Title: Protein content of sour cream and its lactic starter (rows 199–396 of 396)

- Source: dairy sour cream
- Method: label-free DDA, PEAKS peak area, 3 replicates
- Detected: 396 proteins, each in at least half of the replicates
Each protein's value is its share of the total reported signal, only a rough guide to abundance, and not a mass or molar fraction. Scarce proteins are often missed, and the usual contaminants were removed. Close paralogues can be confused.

Rank	Gene name	Protein name	Organism	Share (ppm)	Detected in
199	LACR_1409	Branched-chain-amino-acid aminotransferase	Lactococcus lactis	4.9	3/3
200	Q2KIT0	Protein HP-20 homolog	Bos taurus	4.8	3/3
201	DNAJB9	DnaJ heat shock protein family (Hsp40) member B9	Bos taurus	4.7	3/3
202	HPX	Hemopexin	Bos taurus	4.6	3/3
203	LACR_1813	Xaa-Pro aminopeptidase Metallo peptidase MEROPS family M24B	Lactococcus lactis	4.5	3/3
204	HSPA1L	Heat shock 70 kDa protein 1-like	Bos taurus	4.5	2/3
205	rpoC	DNA-directed RNA polymerase subunit beta'	Lactococcus lactis	4.5	2/3
206	RAB1A	RAB1A member RAS onco family	Bos taurus	4.5	2/3
207	SERPINA3-1	Serpin peptidase inhibitor clade A (alpha-1 antiproteinase antitrypsin) member 3	Bos taurus	4.4	3/3
208	F1MLW7	Ig-like domain-containing protein	Bos taurus	4.4	3/3
209	LIPG	Lipoprotein lipase	Bos taurus	4.4	3/3
210	NSDHL	Sterol-4-alpha-carboxylate 3-dehydrogenase, decarboxylating	Bos taurus	4.3	3/3
211	ANXA1	Annexin	Bos taurus	4.3	3/3
212	ARF3	ADP-ribosylation factor 3	Bos taurus	4.3	3/3
213	rpsP	Small ribosomal subunit protein bS16	Lactococcus lactis	4.2	3/3
214	ACACA	Acetyl-CoA carboxylase 1	Bos taurus	4.1	2/3
215	rplF	Large ribosomal subunit protein uL6	Lactococcus lactis	4.1	3/3
216	TLR2	Toll-like receptor 2	Bos taurus	4.1	3/3
217	SLC7A4	Solute carrier family 7 member 4	Bos taurus	4	3/3
218	rplU	Large ribosomal subunit protein bL21	Lactococcus lactis	3.9	3/3
219	DAG1	Dystroglycan 1	Bos taurus	3.9	3/3
220	DHRS1	Dehydrogenase/reductase (SDR family) member 1	Bos taurus	3.9	3/3
221	LACR_D01	PTS system lactose-specific EIICB component	Lactococcus lactis	3.8	3/3
222	ZG16B	Jacalin-type lectin domain-containing protein	Bos taurus	3.8	3/3
223	GNB2	Guanine nucleotide-binding protein G(I)/G(S)/G(T) subunit beta-2	Bos taurus	3.7	2/3
224	LBP	Lipopolysaccharide-binding protein	Bos taurus	3.7	3/3
225	RNASE2	Ribonuclease A family member 2	Bos taurus	3.6	3/3
226	KNG1	Kininogen-1	Bos taurus	3.6	2/3
227	rplN	Large ribosomal subunit protein uL14	Lactococcus lactis	3.6	3/3
228	rpsS	Small ribosomal subunit protein uS19	Lactococcus lactis	3.5	3/3
229	LACR_2073	Aminopeptidase	Lactococcus lactis	3.5	3/3
230	DNAJC3	DnaJ homolog subfamily C member 3	Bos taurus	3.4	2/3
231	NELL2	Protein kinase C-binding protein NELL2	Bos taurus	3.3	3/3
232	tuf	Elongation factor Tu	Leuconostoc mesenteroides	3.3	2/3
233	RAB2A	RAB2A member RAS onco family	Bos taurus	3.3	3/3
234	RYR1	Ryanodine receptor 1	Bos taurus	3.2	3/3
235	EMSY	EMSY transcriptional repressor BRCA2 interacting	Bos taurus	3.2	2/3
236	ARHGDIA	Rho GDP dissociation inhibitor alpha	Bos taurus	3.2	3/3
237	GPAT4	Glycerol-3-phosphate acyltransferase 4	Bos taurus	3.1	3/3
238	STX3	STX3 protein	Bos taurus	3.1	3/3
239	F2	Prothrombin	Bos taurus	3	3/3
240	rplA	Large ribosomal subunit protein uL1	Lactococcus lactis	3	3/3
241	CCL28	C-C motif chemokine	Bos taurus	3	3/3
242	groES	Co-chaperonin GroES	Lactococcus lactis	2.9	3/3
243	GIPC2	PDZ domain-containing protein GIPC2	Bos taurus	2.9	3/3
244	CD5L	CD5 molecule like	Bos taurus	2.9	3/3
245	LACR_0642	6-phosphogluconate dehydrogenase decarboxylating	Lactococcus lactis	2.9	3/3
246	HSPA5	Endoplasmic reticulum chaperone BiP	Bos taurus	2.9	2/3
247	FN1	Fibronectin	Bos taurus	2.9	3/3
248	A0A3Q1MIN7	Ig-like domain-containing protein	Bos taurus	2.8	3/3
249	STXBP2	Syntaxin binding protein 2	Bos taurus	2.8	3/3
250	SELENBP1	Methanethiol oxidase	Bos taurus	2.8	2/3
251	M-SAA3.2	Serum amyloid A protein	Bos taurus	2.8	3/3
252	EIF5A	Eukaryotic translation initiation factor 5A-1	Bos taurus	2.7	3/3
253	RAB35	RAB35 protein	Bos taurus	2.6	3/3
254	A0A3Q1LQ52	SEA domain-containing protein	Bos taurus	2.6	3/3
255	CFL1	Cofilin-1	Bos taurus	2.6	2/3
256	GNAS	Guanine nucleotide-binding protein G(s) subunit alpha isoforms short	Bos taurus	2.6	3/3
257	GNA13	G protein subunit alpha 13	Bos taurus	2.5	3/3
258	GSN	Gelsolin	Bos taurus	2.5	3/3
259	rplC	Large ribosomal subunit protein uL3	Lactococcus lactis	2.5	3/3
260	LACR_2534	Surface antigen	Lactococcus lactis	2.5	3/3
261	LACR_0831	Cystathionine gamma-lyase	Lactococcus lactis	2.5	3/3
262	SERPINA3-6	Serpin A3-6	Bos taurus	2.5	3/3
263	rpmJ	Large ribosomal subunit protein bL36	Lactococcus lactis	2.5	2/3
264	GDI2	Rab GDP dissociation inhibitor	Bos taurus	2.5	3/3
265	WARS1	Tryptophan--tRNA ligase, cytoplasmic	Bos taurus	2.4	3/3
266	GPRC5B	G protein-coupled receptor class C group 5 member B	Bos taurus	2.4	3/3
267	CTSD	Cathepsin D	Bos taurus	2.4	3/3
268	rpsM	Small ribosomal subunit protein uS13	Lactococcus lactis	2.3	3/3
269	LACR_0398	Asparagine synthase (Glutamine-hydrolyzing)	Lactococcus lactis	2.3	3/3
270	HTRA1	HtrA serine peptidase 1	Bos taurus	2.3	3/3
271	TMBIM1	PP1201 protein	Bos taurus	2.3	3/3
272	cysD	O-acetylhomoserine aminocarboxypropyltransferase/cysteine synthase	Leuconostoc mesenteroides	2.2	3/3
273	EEF2	Elongation factor 2	Bos taurus	2.2	2/3
274	ANXA2	Annexin A2	Bos taurus	2.2	2/3
275	C4A	Complement component 4A	Bos taurus	2.2	2/3
276	DEFB3	Beta-defensin 3	Bos taurus	2.2	3/3
277	GPAM	Glycerol-3-phosphate acyltransferase 1 mitochondrial	Bos taurus	2.1	3/3
278	LACR_D31	Universal stress protein UspA related nucleotide-binding protein	Lactococcus lactis	2.1	3/3
279	CHI3L1	Chitinase 3 like 1	Bos taurus	2.1	2/3
280	purC	Phosphoribosylaminoimidazole-succinocarboxamide synthase	Lactococcus lactis	2	3/3
281	SCCPDH	Saccharopine dehydrogenase-like oxidoreductase	Bos taurus	2	3/3
282	rpsI	Small ribosomal subunit protein uS9	Lactococcus lactis	2	3/3
283	P4HB	Protein disulfide-isomerase	Bos taurus	2	3/3
284	AUP1	Lipid droplet-regulating VLDL assembly factor AUP1	Bos taurus	2	2/3
285	pepT	Peptidase T	Lactococcus lactis	2	3/3
286	ftsZ	Cell division protein FtsZ	Lactococcus lactis	1.9	3/3
287	guaA	GMP synthase [glutamine-hydrolyzing]	Lactococcus lactis	1.9	2/3
288	lacC	Tagatose-6-phosphate kinase	Lactococcus lactis	1.9	3/3
289	rplR	Large ribosomal subunit protein uL18	Lactococcus lactis	1.8	3/3
290	PRKG2	cGMP-dependent protein kinase	Bos taurus	1.8	2/3
291	oppD	Dipeptide/oligopeptide/nickel ABC transporter ATP-binding protein	Lactococcus lactis	1.8	3/3
292	ARF4	ADP-ribosylation factor 4	Bos taurus	1.7	2/3
293	ynbE	UPF0154 protein YnbE	Lactococcus lactis	1.7	3/3
294	rpmA	Large ribosomal subunit protein bL27	Lactococcus lactis	1.7	3/3
295	rpmC	Large ribosomal subunit protein uL29	Lactococcus lactis	1.7	3/3
296	G3N0S9	Sushi domain-containing protein	Bos taurus	1.7	3/3
297	rplX	Large ribosomal subunit protein uL24	Lactococcus lactis	1.7	2/3
298	HSPA9	Stress-70 protein, mitochondrial	Bos taurus	1.7	3/3
299	rplW	Large ribosomal subunit protein uL23	Lactococcus lactis	1.6	2/3
300	rpoA	DNA-directed RNA polymerase subunit alpha	Lactococcus lactis	1.6	2/3
301	GPD1	Glycerol-3-phosphate dehydrogenase	Bos taurus	1.6	2/3
302	D8K17_07800	FeS cluster biogenesis domain-containing protein	Lactococcus lactis	1.6	2/3
303	ykiE	FeS cluster biogenesis domain-containing protein	Lactococcus lactis	1.6	2/3
304	CD109	CD109 molecule	Bos taurus	1.6	2/3
305	SIL1	Nucleotide exchange factor SIL1	Bos taurus	1.6	3/3
306	PDXK	Pyridoxal kinase	Bos taurus	1.5	2/3
307	PLG	Plasminogen	Bos taurus	1.5	2/3
308	CXCL3	C-X-C motif chemokine	Bos taurus	1.5	2/3
309	rplJ	Large ribosomal subunit protein uL10	Lactococcus lactis	1.5	2/3
310	CFI	Complement factor I	Bos taurus	1.4	3/3
311	CLEC3B	C-type lectin domain family 3 member B	Bos taurus	1.4	3/3
312	RALB	RALB protein	Bos taurus	1.4	2/3
313	RRAS	RAS related	Bos taurus	1.3	3/3
314	ACSL3	Acyl-CoA synthetase long chain family member 3	Bos taurus	1.3	2/3
315	LACR_0444	Transcriptional regulatory protein WalR	Lactococcus lactis	1.3	2/3
316	D8K17_02385	Transcriptional regulatory protein WalR	Lactococcus lactis	1.3	2/3
317	llrC	Transcriptional regulatory protein WalR	Lactococcus lactis	1.3	2/3
318	TXNDC5	Thioredoxin domain containing 5	Bos taurus	1.3	2/3
319	YKT6	Synaptobrevin homolog YKT6	Bos taurus	1.3	2/3
320	SERPINF1	Pigment epithelium-derived factor	Bos taurus	1.2	3/3
321	PPIB	Peptidyl-prolyl cis-trans isomerase B	Bos taurus	1.2	2/3
322	CP	Ceruloplasmin	Bos taurus	1.2	3/3
323	RAB5B	RAB5B member RAS onco family	Bos taurus	1.2	2/3
324	RHOC	Rho-related GTP-binding protein RhoC	Bos taurus	1.2	3/3
325	purB	Adenylosuccinate lyase	Lactococcus lactis	1.2	3/3
326	LACR_0050	Acetoin dehydrogenase complex E1 component beta subunit	Lactococcus lactis	1.1	3/3
327	LACR_2542	Prophage protein	Lactococcus lactis	1.1	2/3
328	RHOA	Transforming protein RhoA	Bos taurus	1.1	2/3
329	asnS	Asparagine--tRNA ligase	Lactococcus lactis	1	2/3
330	metN	Methionine import ATP-binding protein MetN	Lactococcus lactis	1	2/3
331	rpoB	DNA-directed RNA polymerase subunit beta	Lactococcus lactis	0.99	2/3
332	LACR_0051	2-oxoisovalerate dehydrogenase subunit alpha	Lactococcus lactis	0.96	2/3
333	pdhA	2-oxoisovalerate dehydrogenase subunit alpha	Lactococcus lactis	0.96	2/3
334	D8K17_00395	2-oxoisovalerate dehydrogenase subunit alpha	Lactococcus lactis	0.96	2/3
335	GNAQ	G protein subunit alpha q	Bos taurus	0.96	2/3
336	SERPINA3-7	Endopin 2	Bos taurus	0.95	2/3
337	FGR	Tyrosine-protein kinase	Bos taurus	0.94	3/3
338	CFD	Complement factor D	Bos taurus	0.92	2/3
339	TXN	Thioredoxin	Bos taurus	0.88	2/3
340	H2AC12	Histone H2A	Bos taurus	0.87	2/3
341	H2AC10	Histone H2A	Bos taurus	0.87	2/3
342	H2AC15	Histone H2A	Bos taurus	0.87	2/3
343	RAB3D	Ras-related protein Rab-3	Bos taurus	0.84	2/3
344	LACR_1407	Glutamate synthase (NADH) large subunit	Lactococcus lactis	0.83	2/3
345	MAN2B1	Lysosomal alpha-mannosidase	Bos taurus	0.81	3/3
346	LACR_0272	Aldo/keto reductase of diketogulonate reductase family	Lactococcus lactis	0.76	2/3
347	PRDX1	Peroxiredoxin-1	Bos taurus	0.75	3/3
348	YWHAE	14-3-3 protein epsilon	Bos taurus	0.74	2/3
349	infB	Translation initiation factor IF-2	Lactococcus lactis	0.69	2/3
350	LRG1	Leucine rich alpha-2-glycoprotein 1	Bos taurus	0.64	3/3
351	purL	Phosphoribosylformylglycinamidine synthase subunit PurL	Lactococcus lactis	0.63	2/3
352	LACR_0908	Peptidase V Metallo peptidase MEROPS family M20A	Lactococcus lactis	0.63	3/3
353	ychF	Ribosome-binding ATPase YchF	Lactococcus lactis	0.6	2/3
354	yyaL	Ribosome-binding ATPase YchF	Lactococcus lactis	0.6	2/3
355	ALPL	Alkaline phosphatase, tissue-nonspecific isozyme	Bos taurus	0.59	2/3
356	asd	Aspartate-semialdehyde dehydrogenase	Lactococcus lactis	0.58	2/3
357	lysS	Lysine--tRNA ligase	Lactococcus lactis	0.58	2/3
358	thrS	Threonine--tRNA ligase	Lactococcus lactis	0.57	2/3
359	gltX	Glutamate--tRNA ligase	Lactococcus lactis	0.57	2/3
360	DBI	Acyl-CoA-binding protein	Bos taurus	0.56	2/3
361	atpG	ATP synthase gamma chain	Lactococcus lactis	0.56	3/3
362	SERPIND1	Serpin family D member 1	Bos taurus	0.55	2/3
363	gltB	Glutamate synthase large subunit	Lactococcus lactis	0.54	2/3
364	D8K17_06575	Glutamate synthase	Lactococcus lactis	0.54	2/3
365	LACR_0537	Cysteine synthase	Lactococcus lactis	0.54	2/3
366	YWHAB	Tyrosine 3-monooxygenase/tryptophan 5-monooxygenase activation protein beta	Bos taurus	0.54	2/3
367	TPRG1L	Tumor protein p63-regulated gene 1-like protein	Bos taurus	0.52	2/3
368	HP	Haptoglobin	Bos taurus	0.52	2/3
369	recA	Protein RecA, chromosomal	Lactococcus lactis	0.48	2/3
370	C5	Complement C5	Bos taurus	0.48	2/3
371	HSP90AB1	Heat shock protein HSP 90-beta	Bos taurus	0.47	2/3
372	eno	Enolase	Leuconostoc mesenteroides	0.46	2/3
373	CTSL	Procathepsin L	Bos taurus	0.45	2/3
374	HSP90AA1	Heat shock protein HSP 90-alpha	Bos taurus	0.44	3/3
375	LACR_0696	Pyruvate carboxylase	Lactococcus lactis	0.43	2/3
376	pycA	Pyruvate carboxylase	Lactococcus lactis	0.43	2/3
377	D8K17_09805	Pyruvate carboxylase	Lactococcus lactis	0.43	2/3
378	PFN1	Profilin-1	Bos taurus	0.4	2/3
379	RAB1B	RAB1B member RAS onco family	Bos taurus	0.38	2/3
380	HSPG2	Heparan sulfate proteoglycan 2	Bos taurus	0.37	2/3
381	GNAO1	Guanine nucleotide-binding protein G(o) subunit alpha	Bos taurus	0.37	2/3
382	LACR_0587	Enoyl-[acyl-carrier-protein] reductase	Lactococcus lactis	0.36	2/3
383	glyA	Serine hydroxymethyltransferase	Lactococcus lactis	0.33	2/3
384	ITIH2	ITIH2 protein	Bos taurus	0.33	2/3
385	YWHAZ	14-3-3 protein zeta/delta	Bos taurus	0.31	2/3
386	LYN	Tyrosine-protein kinase	Bos taurus	0.28	2/3
387	YES1	Tyrosine-protein kinase	Bos taurus	0.27	2/3
388	LACR_1349	Acetolactate synthase large subunit	Lactococcus lactis	0.26	2/3
389	alsS	Acetolactate synthase AlsS	Lactococcus lactis	0.26	2/3
390	als	Alpha-acetolactate synthase	Lactococcus lactis	0.26	2/3
391	LACR_0049	Dihydrolipoamide acetyltransferase component of pyruvate dehydrogenase complex	Lactococcus lactis	0.22	2/3
392	SAR1B	Small COPII coat GTPase SAR1B	Bos taurus	0.21	2/3
393	SND1	Staphylococcal nuclease domain-containing protein 1	Bos taurus	0.21	2/3
394	PKM	Pyruvate kinase	Bos taurus	0.19	2/3
395	RAB11A	RAB11A member RAS onco family	Bos taurus	0.11	2/3
396	ANXA7	Annexin A7	Bos taurus	0.093	2/3